## Ras-related protein Rab-28 (TCDM_01425), Trypanosoma cruzi [V5BU30]

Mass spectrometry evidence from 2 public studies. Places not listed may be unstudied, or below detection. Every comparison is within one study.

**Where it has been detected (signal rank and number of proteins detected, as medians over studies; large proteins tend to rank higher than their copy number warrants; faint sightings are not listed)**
  cultured cells  rank 1200 of 3400 (2 studies, 540 to 1900)
  cultured cells (Trypanosoma cruzi with Rattus norvegicus)  rank 1400 of 3100 (1 study)

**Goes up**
  amastigotes vs epimastigotes, in Trypanosoma cruzi Sylvio X10 amastigotes purified from infected H9-C2 cardiomyocyte cultures vs Trypanosoma cruzi Sylvio X10 epimastigotes from axenic culture: 1.5-fold (n=4)